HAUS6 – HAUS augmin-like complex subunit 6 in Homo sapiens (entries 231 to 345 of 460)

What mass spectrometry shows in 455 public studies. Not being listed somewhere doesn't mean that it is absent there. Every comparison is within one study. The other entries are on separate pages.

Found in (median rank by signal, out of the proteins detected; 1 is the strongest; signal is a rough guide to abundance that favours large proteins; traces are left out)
- HFFF2 cells: #4400 of 6700 (1 study)
- bone marrow mesenchymal stem cells: #4500 of 7100 (1 study)
- fibroblasts: #4600 of 7500 (2 studies, 4200 to 5100)
- MEG-01 cells: #4600 of 7300 (2 studies, 4500 to 4700)
- VCaP cells: #4500 of 7100 (1 study)
- IMR-90 cells: #4700 of 7500 (1 study)
- BE(2)-C cells: #4800 of 7400 (1 study)
- placenta barrier model: #4600 of 7000 (1 study)
- medulloblastoma: #5000 of 8200 (1 study)
- medulloblastoma tumor: #5100 of 8300 (1 study)
- osteoblasts: #4700 of 7100 (1 study)
- PANC-1 cells: #5100 of 7800 (3 studies, 2400 to 5800)
- brain endothelial cells: #5300 of 8500 (1 study)
- T47D cells: #4800 of 6900 (1 study)
- aortic endothelial cells: #5500 of 8600 (1 study)
- OV231 cells: #5000 of 7200 (1 study)
- NCI-H1568 cells: #5000 of 7200 (1 study)
- fibroblasts (Homo sapiens with Murine respirovirus): #5100 of 7300 (1 study)
- HUVEC: #5600 of 8900 (2 studies, 5400 to 5800)
- lentoid bodies: #5500 of 8700 (1 study)
- iPSC-derived macrophages: #5700 of 9100 (1 study)
- lung: #6000 of 9800 (2 studies, 5900 to 6100)
- SU.86.86 cells: #5400 of 7900 (1 study)
- cultured cancer cells: #5700 of 8300 (1 study)
- lung endothelial cells: #5800 of 8500 (1 study)
- kidney endothelial cells: #5900 of 8500 (1 study)

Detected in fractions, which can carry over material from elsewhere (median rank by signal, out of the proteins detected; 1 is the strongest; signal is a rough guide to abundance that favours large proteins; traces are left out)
- KE-37 cells, centrosomes: #390 of 3000 (1 study)
- ASC52telo cells, extracellular vesicles: #560 of 3700 (1 study)
- angular gyrus, sarkosyl-insoluble fraction: #1100 of 4000 (1 study)

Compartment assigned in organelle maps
- nucleus (UniProt gives cytoplasm and cytoskeleton): U2OS cells, Flp-In 293 cells, THP-1 cells

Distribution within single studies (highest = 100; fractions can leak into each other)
- haematopoietic and lymphoid cancer cell lines 100, kidney cancer cell lines 82, urinary tract cancer cells 64, stomach cancer cell lines 63, down to biliary tract cancer cell lines 34
- SUM149PT cells 100, BT-20 cells 60, MDA-MB-157 cells 59, CAL-51 cells 59, down to HCC1419 cells 37
- UT-7 cells 100, HEL92.1.7 cells 75, NB4 cells 47, KG-1 cells 43, down to PLB-985 cells 7
- COR-L24 cells 100, KYSE-270 cells 59, SU.86.86 cells 31, TT cells 4
- HEK293T cells 100, HCT116 cells 67, RPE1 cells 58, U2OS cells 32
- Panc 10.05 cells 100, PANC-1 cells 90, SW1990 cells 83, MIA PaCa-2 cells 62, down to AsPC-1 cells 2

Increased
- EBV infection (4 days) vs uninfected [primary B cells isolated from human peripheral blood and cultured]: 1.6-fold (n=3)
- EBV infection (7 days) vs uninfected [primary B cells isolated from human peripheral blood and cultured]: 1.5-fold (n=3)
- EBV infection (14 days) vs uninfected [primary B cells isolated from human peripheral blood and cultured]: 1.3-fold (n=3)
- SARS-CoV-2 infection (24 h) vs mock [human Calu-3 cells]: 1.3-fold (n=3)
- PSTK knockout vs wild type [human HT-1080 cells]: 1.5-fold (n=5)
- iPSC 201B7 vs parental dermal fibroblasts [human induced pluripotent stem cells 201B7 vs human dermal fibroblasts HDF1388 in culture]: 2.7-fold (n=3)
- HSV-1 (MOI 1, 5 days) vs mock infection [human iPSC-derived (KOLF2.1J) neurons differentiated for 21 days]: 2-fold (n=3)
- chronic BRAF-inhibitor resistant vs parental, both DMSO-treated [human K029A melanoma cells]: 1.9-fold (n=3)
- pitavastatin plus GGPP vs pitavastatin alone, in BRAF-inhibitor resistant cells [human K029A melanoma cells]: 1.3-fold (n=3)
- LNCaP prostate cancer cells vs benign RWPE-1 cells, both in MEM [human LNCaP prostate cancer cells vs human RWPE-1 benign prostate epithelial cells]: 1.6-fold (n=3)
- large cell carcinoma vs adenocarcinoma [early-stage non-small cell lung cancer tumours]: 1.3-fold (n=22)
- large cell neuroendocrine carcinoma vs adenocarcinoma [early-stage non-small cell lung cancer tumours]: 1.6-fold (n=10)
- PC3 prostate cancer cells vs benign RWPE-1 cells, both in MEM [human PC3 prostate cancer cells vs human RWPE-1 benign prostate epithelial cells]: 2.2-fold (n=3)
- signet ring carcinoma cells vs non-cancerous epithelial cells [laser-microdissected cells from formalin-fixed prostate tissue of a patient with signet ring cell carcinoma]: 2.8-fold (n=3)
- 48 h after enzymatic dissociation vs undissociated monolayer [human induced pluripotent stem cell-derived retinal pigment epithelium monolayers]: 1.7-fold (n=3)
- FLCN knockout vs FLCN wild-type [human RPTEC/TERT1 renal proximal tubular epithelial cells]: quantified only in FLCN knockout (n=3)
- DOT1L inhibitor plus EZH2 inhibitor vs DMSO [human SU-DHL-6 diffuse large B cell lymphoma cells]: 1.8-fold (n=4)

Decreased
- 6 Gy irradiation (48 h) vs untreated, in PBRM1 knockout cells [human 1BR3-hTERT immortalized fibroblasts]: 1.6-fold (n=2)
- thalidomide-degrader-resistant vs parental [human A1847 ovarian cancer cells]: 1.7-fold (n=4)
- PR8 wild-type influenza A virus infection vs mock [human A549 cells]: 1.6-fold (n=6)
- PR8 virus with NS1 F103/M106 infection vs mock [human A549 cells]: 1.5-fold (n=6)
- bleomycin (60 ug/mL, 72 h) vs DMSO control [human A549 lung adenocarcinoma cells]: 1.9-fold (n=5)
- dexamethasone (1 µM, 48 h) vs untreated [human A549 lung adenocarcinoma cells]: 1.9-fold (n=4)
- 20 µM E2 vs untreated [human BT474 breast cancer cells]: 2.3-fold (n=4)
- cortical organoids (IDMA medium) vs undifferentiated iPSCs [10-week cortical organoids differentiated from human induced pluripotent stem cells vs human induced pluripotent stem cells (UCLiOO017-A-1 line)]: 25-fold (n=3)
- covalent PIN1 inhibitor CL41 vs DMSO [cultured human cells]: 1.4-fold (n=2)
- doxycycline-induced EWSR1-ERG knockdown vs untreated [human EW-3 Ewing sarcoma cells with doxycycline-inducible EWSR1-ERG shRNA]: 2.3-fold (n=3)
- HSV-1 infection 48 h vs 0 h [human gingival fibroblasts cultured in vitro]: 1.7-fold (n=3)
- gefitinib-resistant HCC827/GR vs parental HCC827 [human HCC827 lung adenocarcinoma cells]: 1.6-fold (n=3)
- cysteine-free medium vs complete medium (24 h) [human HEK293T cells]: 1.7-fold (n=4)
- MG132 vs DMSO in cysteine-free medium [human HEK293T cells]: 1.7-fold (n=4)
- CD44 siRNA knockdown vs control [human Hs578T breast cancer cells]: 1.4-fold (n=3)
- PHD2 and GSTP1 double knockout vs control [human HT29 colorectal cancer cells]: 1.6-fold (n=3)
- replicative senescent vs proliferative [NP-40-insoluble fraction of human IMR90 lung fibroblasts]: 1.6-fold (n=4)
- replicative senescent vs proliferative, both ATP-supplemented [NP-40-insoluble fraction of human IMR90 lung fibroblasts]: 1.7-fold (n=4)
- replicative senescent vs proliferative [total lysate of human IMR90 lung fibroblasts]: 1.5-fold (n=4)
- Inflachromene (5 days) vs untreated [proliferative early-passage human IMR90 lung fibroblasts]: 3.9-fold (n=3)
- DMAG-17 (3 days) vs untreated [proliferative early-passage human IMR90 lung fibroblasts]: 1.6-fold (n=3)
- serum starvation (0.01% FBS, 1 day) vs complete medium [proliferative early-passage human IMR90 lung fibroblasts]: 2.1-fold (n=3)
- Ngn2-induced neurons (18 days) vs hiPSCs [human hiPSC-derived Ngn2-induced neurons vs human hiPSCs]: 5.8-fold (n=2)
- day 8 vs day 0 of neuronal differentiation [H9 human embryonic stem cells differentiating into induced neurons by NGN2 induction]: 1.7-fold (n=2)
- day 10 vs day 0 of neuronal differentiation [H9 human embryonic stem cells differentiating into induced neurons by NGN2 induction]: 1.7-fold (n=2)
- day 12 vs day 0 of neuronal differentiation [H9 human embryonic stem cells differentiating into induced neurons by NGN2 induction]: 1.7-fold (n=2)
- day 7 of neuronal induction vs undifferentiated iPSCs [human iPSC-derived cells carrying doxycycline-inducible NGN2, cultured feeder-free]: 3.6-fold (n=3)
- day 14 of neuronal induction vs undifferentiated iPSCs [human iPSC-derived cells carrying doxycycline-inducible NGN2, cultured feeder-free]: 2.6-fold (n=3)
- day 17 of differentiation vs day 0 [human induced pluripotent stem cells differentiated into keratinocytes in culture]: 2.1-fold (n=5)
- day 7 of neuronal differentiation vs undifferentiated iPSCs [human KOLF2.1J iPSCs differentiated into neurons in culture]: 3.3-fold (n=5)
- day 10 of neuronal differentiation vs undifferentiated iPSCs [human KOLF2.1J iPSCs differentiated into neurons in culture]: 5.5-fold (n=5)
- day 14 of neuronal differentiation vs undifferentiated iPSCs [human KOLF2.1J iPSCs differentiated into neurons in culture]: 8-fold (n=5)
- day 21 of neuronal differentiation vs undifferentiated iPSCs [human KOLF2.1J iPSCs differentiated into neurons in culture]: 8.2-fold (n=5)
- day 5 vs day 3 of doxycycline-induced NGN3 differentiation [human NGN3-inducible iPSC-derived neurons (NGN3m line) differentiated in culture]: 2.2-fold (n=3)
- day 4 of differentiation vs day 0 iPSCs [human Ff-I01 iPSCs differentiated into hepatocyte-like cells in 2D culture]: 1.5-fold (n=2)
- day 7 of differentiation vs day 0 iPSCs [human Ff-I01 iPSCs differentiated into hepatocyte-like cells in 2D culture]: 2.5-fold (n=3)
- day 9 of differentiation vs day 0 iPSCs [human Ff-I01 iPSCs differentiated into hepatocyte-like cells in 2D culture]: 2.4-fold (n=3)
- day 11 of differentiation vs day 0 iPSCs [human Ff-I01 iPSCs differentiated into hepatocyte-like cells in 2D culture]: 2.8-fold (n=3); this study has 3 more such comparisons
- PMA vs untreated, in SNORD91A-inactivated cells [human K562 cells with SNORD91A gene inactivated]: 1.9-fold (n=4)
- differentiation day 2 (48 h) vs proliferating myoblasts (day -1) [immortalized human KM155C25 skeletal muscle satellite cells]: 1.5-fold (n=3)
- differentiation day 3 (72 h) vs proliferating myoblasts (day -1) [immortalized human KM155C25 skeletal muscle satellite cells]: 1.5-fold (n=3)
- differentiation day 4 (96 h) vs proliferating myoblasts (day -1) [immortalized human KM155C25 skeletal muscle satellite cells]: 1.5-fold (n=3)
- 10 nM R1881 vs ethanol vehicle [human LNCaP cells grown in charcoal-stripped serum medium]: 3.3-fold (n=3)
- day 15 of differentiation vs day 0, wild type [human LUHMES cells differentiated towards neurons in culture]: 1.8-fold (n=3)
- CD44 siRNA knockdown vs control [human MDA-MB-231 breast cancer cells]: 1.3-fold (n=3)
- 100 nM crenolanib vs DMSO control [human MOLM-14 acute myeloid leukemia cells]: 1.3-fold (n=3)
- ALKAL2 with lorlatinib vs ALKAL2 alone, 24 h [human NB1 neuroblastoma cells]: 1.6-fold (n=2)
- doxycycline-induced CDS2 knockout vs DMSO vehicle [human OMM2.5 uveal melanoma cells expressing Cas9 with a doxycycline-inducible CDS2 sgRNA]: 1.3-fold (n=3)
- day 59 duct-like organoids vs day 13 pancreatic progenitors [pancreatic cells differentiated in vitro from human embryonic stem cell line HUES8]: 1.7-fold (n=3)
- 500 nM brequinar (7 days) vs DMSO [human PaTu-8902 pancreatic cancer cells]: 1.3-fold (n=3)
- 5 uM brequinar (24 h) vs DMSO [human PaTu-8988T pancreatic cancer cells]: 1.4-fold (n=3)
- day 3 vs day 0 of neuronal induction, 2D culture [human ReNcell neural stem cells differentiated into neurons]: 1.5-fold (n=2)
- day 8 vs day 0 of neuronal induction, 2D culture [human ReNcell neural stem cells differentiated into neurons]: 1.7-fold (n=2)
- day 18 vs day 0 of neuronal induction, 2D culture [human ReNcell neural stem cells differentiated into neurons]: 1.4-fold (n=2)
- day 18 vs day 0 of neuronal induction, 3D culture [human ReNcell neural stem cells differentiated into neurons]: 1.4-fold (n=2)
- FT671 vs DMSO, undifferentiated [human SH-SY5Y neuroblastoma cells]: 2.1-fold (n=3)
- retinoic acid in 10% FBS for 6 days vs undifferentiated [human SH-SY5Y neuroblastoma cells]: 1.9-fold (n=3)
- retinoic acid then retinoic acid plus TPA in 10% FBS for 6 days vs undifferentiated [human SH-SY5Y neuroblastoma cells]: 2.7-fold (n=3)
- retinoic acid then retinoic acid plus TPA in 3% FBS for 6 days vs undifferentiated [human SH-SY5Y neuroblastoma cells]: 2.1-fold (n=3)
- differentiation for 10 days vs undifferentiated, wild type [human SH-SY5Y neuroblastoma cells]: 2.7-fold (n=3)
- 10-fold excess cysteine vs complete medium (24 h) [human SKBR3 cells]: 1.9-fold (n=3)
- hypoxia vs normoxia, both at pH 6.4 [human SW1222 colorectal cancer cells]: 1.7-fold (n=3)